# LOC100278648, Nodulin-related protein 1, Zea mays

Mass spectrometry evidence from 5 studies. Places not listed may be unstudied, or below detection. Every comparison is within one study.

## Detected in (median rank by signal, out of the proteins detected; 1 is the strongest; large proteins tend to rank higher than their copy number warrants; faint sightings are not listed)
- leaf (Zea mays with Bipolaris maydis)	rank 45 of 680 (1 study)
- root	rank 510 of 3100 (2 studies, 100 to 910)
- leaf	rank 600 of 1700 (1 study)

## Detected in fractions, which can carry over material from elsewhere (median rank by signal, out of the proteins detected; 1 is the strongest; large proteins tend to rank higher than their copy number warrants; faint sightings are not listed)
- leaf, depleted of abundant proteins	rank 60 of 2100 (1 study)

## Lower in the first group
- water stress vs well-watered, in leaves of drought-sensitive popcorn inbred line L61 (Zea mays var. everta): 3.1-fold (n=3)